**UQCRFS1P1, Putative cytochrome b-c1 complex subunit Rieske-like protein 1 in Homo sapiens**

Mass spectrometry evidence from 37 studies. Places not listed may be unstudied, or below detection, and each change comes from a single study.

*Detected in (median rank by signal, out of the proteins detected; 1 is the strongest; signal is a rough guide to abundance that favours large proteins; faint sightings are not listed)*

  occipital cortex; no. 260 of 3800 (1 study)
  BE(2)-C cells; no. 550 of 7400 (1 study)
  SEM cells; no. 660 of 8100 (1 study)
  temporal lobe; no. 480 of 3800 (1 study)
  HT-29 cells; no. 800 of 9400 (2 studies, 780 to 820)
  tonsil; no. 430 of 2200 (1 study)
  aortic smooth muscle cells; no. 810 of 5300 (1 study)
  medulloblastoma; no. 990 of 7200 (1 study)
  Mast97 cells; no. 1200 of 8700 (1 study)
  KCNR cells; no. 1200 of 8700 (1 study)
  adrenal gland; no. 820 of 3600 (1 study)
  thyroid; no. 650 of 2100 (2 studies, 550 to 740)
  brainstem organoids; no. 780 of 3000 (1 study)
  medulla oblongata; no. 850 of 2900 (1 study)
  parietal cortex; no. 960 of 3700 (1 study)
  saliva; no. 560 of 1200 (1 study)
  MAST109 cells; no. 1500 of 8700 (1 study)
  appendix; no. 740 of 2000 (1 study)
  cerebellum; no. 1000 of 3600 (2 studies, 430 to 1600)
  kidney; no. 1100 of 3600 (2 studies, 460 to 1600)
  liver spheroids; no. 680 of 1300 (1 study)
  prostate; no. 980 of 2500 (1 study)
  HepaRG cells; no. 1000 of 2200 (1 study)
  colorectal cancer organoid cells; no. 1200 of 3000 (1 study)
  pancreatic cancer cell lines; no. 1400 of 3500 (1 study)
  endometrium; no. 1800 of 4000 (1 study)
  semen; no. 1200 of 1800 (1 study)
  anus; no. 1500 of 2600 (1 study)
  MCF7-TR cells; no. 1700 of 3100 (1 study)
  OVCAR-3 cells; no. 2800 of 8700 (2 studies, 1500 to 4200)
  placenta; no. 1600 of 2500 (1 study)
  urine; no. 1600 of 2300 (1 study)
  urinary bladder; no. 2200 of 4600 (1 study)
  fibroblasts (Homo sapiens with Murine respirovirus); no. 2900 of 7300 (1 study)
  cortical plate; no. 1800 of 2600 (1 study)
  fibroblasts; no. 3100 of 7300 (1 study)
  differentiated neurons; no. 2100 of 3200 (1 study)
  A549 cells (Homo sapiens with Influenza A virus); no. 3600 of 8600 (1 study)
  THP-1 macrophages; no. 2900 of 4800 (1 study)
  OV81.2 cells; no. 3700 of 7200 (1 study)
  OV231 cells; no. 3700 of 7200 (1 study)
  mesangial cells; no. 3800 of 6800 (1 study)
  heart left ventricle; no. 3600 of 5500 (1 study)
  PEO1 cells; no. 4100 of 6300 (1 study)
  HUVEC-CS cells; no. 4000 of 5900 (1 study)
  synovial membrane; no. 4500 of 7000 (1 study)

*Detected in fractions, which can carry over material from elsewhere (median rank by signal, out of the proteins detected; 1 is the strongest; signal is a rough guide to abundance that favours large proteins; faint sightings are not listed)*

  fibroblasts, organelles; no. 1200 of 6700 (1 study)
  fibroblasts, organelles (Homo sapiens with Murine respirovirus); no. 1400 of 6700 (1 study)
  fibroblasts, nucleus; no. 1700 of 6600 (1 study)
  fibroblasts, nucleus (Homo sapiens with Murine respirovirus); no. 1900 of 6600 (1 study)

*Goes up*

  conversion into adipocyte-like cells vs non-converted fibroblasts — normal human dermal fibroblasts cultured in vitro — 1.7× (n=6)
  30 days of differentiation vs undifferentiated stem cells — human neocortex-derived neuroepithelial stem cell cultures — 2.2× (n=3)
  120 days of differentiation vs undifferentiated stem cells — human neocortex-derived neuroepithelial stem cell cultures — 1.7× (n=2)

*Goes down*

  EBV infection (2 days) vs uninfected — primary B cells isolated from human peripheral blood and cultured — 1.4× (n=3)
  EBV infection (4 days) vs uninfected — primary B cells isolated from human peripheral blood and cultured — 1.5× (n=3)
  EBV infection (7 days) vs uninfected — primary B cells isolated from human peripheral blood and cultured — 1.5× (n=3)
  EBV infection (14 days) vs uninfected — primary B cells isolated from human peripheral blood and cultured — 1.4× (n=3)
  EBV infection (28 days) vs uninfected — primary B cells isolated from human peripheral blood and cultured — 1.4× (n=3)
  90 days of differentiation vs undifferentiated stem cells — human neocortex-derived neuroepithelial stem cell cultures — 3× (n=3)
  MYLIP knockdown vs non-targeting control — lysosomes isolated by Lyso-IP from human K562 CRISPRi cells (total lysosomal extract) — 1.4× (n=3)
  formalin-fixed paraffin-embedded vs fresh frozen preservation — WHO grade I meningioma tumour tissue from patients — 4.3× (n=8)
  SW620 vs SW480 cells — human SW620 colorectal adenocarcinoma cells vs human SW480 colorectal adenocarcinoma cells — 1.6× (n=3)

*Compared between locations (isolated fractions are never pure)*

  MCF-7 vs HEK293 cells — Homo sapiens — 2× higher (n=3)